## RIMS1 Regulating synaptic membrane exocytosis protein 1 in Homo sapiens

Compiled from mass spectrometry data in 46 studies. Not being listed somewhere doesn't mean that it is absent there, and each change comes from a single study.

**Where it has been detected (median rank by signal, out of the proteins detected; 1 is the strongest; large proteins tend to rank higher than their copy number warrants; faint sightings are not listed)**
prefrontal cortex: rank 610 of 8500 (1 study)
hippocampal graft (Homo sapiens with Mus musculus): rank 760 of 7600 (1 study)
iPSC-derived cortical neurons: rank 680 of 4600 (1 study)
premotor cortex: rank 830 of 3700 (1 study)
white matter: rank 1200 of 6900 (1 study)
hippocampus: rank 1100 of 4200 (3 studies, 1000 to 3100)
cortical organoids: rank 1700 of 6100 (1 study)
temporal cortex: rank 1600 of 4800 (2 studies, 1500 to 1600)
cerebellum: rank 1400 of 3700 (5 studies, 610 to 2100)
tumor interstitial fluid: rank 1200 of 2200 (1 study)
cerebral cortex: rank 1900 of 5500 (4 studies, 1100 to 3400)
substantia nigra: rank 1900 of 5000 (2 studies, 1200 to 2500)
frontal cortex: rank 2100 of 5100 (2 studies, 2000 to 2200)
iPSC-derived neurons: rank 2500 of 6900 (3 studies, 1200 to 3800)
induced neurons: rank 2900 of 6700 (4 studies, 1200 to 5200)
middle temporal gyrus: rank 2000 of 3200 (1 study)
platelets: rank 2000 of 3100 (1 study)
sensorimotor cortex: rank 2100 of 3200 (1 study)
brain: rank 2900 of 5100 (3 studies, 2500 to 3100)
iPSC-derived dopaminergic neurons: rank 3900 of 8800 (1 study)
KCNR cells: rank 4000 of 8700 (1 study)
CA1 region of hippocampus: rank 3200 of 5300 (1 study)
LNCaP cells: rank 3900 of 7800 (2 studies, 2900 to 4800)
dentate gyrus: rank 3300 of 4900 (1 study)
MAST109 cells: rank 4500 of 8700 (1 study)
LNCaP AI cells: rank 4200 of 6700 (1 study)
SH-SY5Y cells: rank 4800 of 8700 (1 study)
Mast97 cells: rank 5300 of 8700 (1 study)

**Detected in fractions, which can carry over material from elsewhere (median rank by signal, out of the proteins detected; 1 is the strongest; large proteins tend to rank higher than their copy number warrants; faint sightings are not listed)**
angular gyrus, sarkosyl-insoluble fraction: rank 500 of 7500 (1 study)
hippocampus, RIPA buffer extract: rank 550 of 4200 (1 study)
hippocampus, lysis buffer extract: rank 570 of 4300 (1 study)
cerebral cortex, synaptoneurosomes: rank 750 of 5400 (1 study)
brain, sarkosyl-insoluble fraction: rank 530 of 2500 (1 study)
retina, RIPA buffer extract: rank 860 of 4600 (1 study)

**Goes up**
10-week cortical organoids differentiated from human induced pluripotent stem cells vs human induced pluripotent stem cells (UCLiOO017-A-1 line); cortical organoids (IDMA medium) vs undifferentiated iPSCs: quantified only in IDMA organoid (n=3)
10-week cortical organoids differentiated from human induced pluripotent stem cells vs human induced pluripotent stem cells (UCLiOO017-A-1 line); cortical organoids (BrainPhys medium) vs undifferentiated iPSCs: quantified only in BrainPhys organoid (n=3)
human neural stem cells differentiated in culture for 14 days vs human neural stem cells in culture; 14 days of differentiation (PBS) vs undifferentiated: quantified only in PBS (n=3)
human hiPSC-derived Ngn2-induced neurons vs human hiPSCs; Ngn2-induced neurons (18 days) vs hiPSCs: 7.3x (n=2)
H9 human embryonic stem cells differentiating into induced neurons by NGN2 induction; day 4 vs day 0 of neuronal differentiation: 2.5x (n=2)
H9 human embryonic stem cells differentiating into induced neurons by NGN2 induction; day 6 vs day 0 of neuronal differentiation: 3.1x (n=2)
H9 human embryonic stem cells differentiating into induced neurons by NGN2 induction; day 8 vs day 0 of neuronal differentiation: 5.2x (n=2)
H9 human embryonic stem cells differentiating into induced neurons by NGN2 induction; day 10 vs day 0 of neuronal differentiation: 6.3x (n=2)
H9 human embryonic stem cells differentiating into induced neurons by NGN2 induction; day 12 vs day 0 of neuronal differentiation: 6.7x (n=2)

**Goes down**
human LNCaP cells; compound T (48 h) vs DMSO: 1.7x (n=3)

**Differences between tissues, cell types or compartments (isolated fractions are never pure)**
cortical brain tissue of healthy adult humans; isolated cerebral vessels vs bulk cortical tissue: 6x lower (n=4)

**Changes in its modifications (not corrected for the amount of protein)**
S1252 phosphorylation (Q86UR5): human RPE1 epithelial cells; DYRK1B-SFB overexpression (doxycycline, 36 h) vs DYRK1B control line: 1.4x higher (n=2)
S324 phosphorylation (Q86UR5): differentiated human SGBS adipocytes at day 12; 2 µM rosiglitazone vs solvent control: 4.3x lower (n=4)
S324 phosphorylation (Q86UR5): differentiated human SGBS adipocytes at day 12 vs human SGBS preadipocytes; differentiated adipocytes (solvent) vs preadipocytes: 6.5x higher (n=4)
Y428 and/or S429 phosphorylation (Q86UR5): human RPE1 epithelial cells; DYRK1B-SFB overexpression (doxycycline, 36 h) vs DYRK1B control line: 1.5x lower (n=2)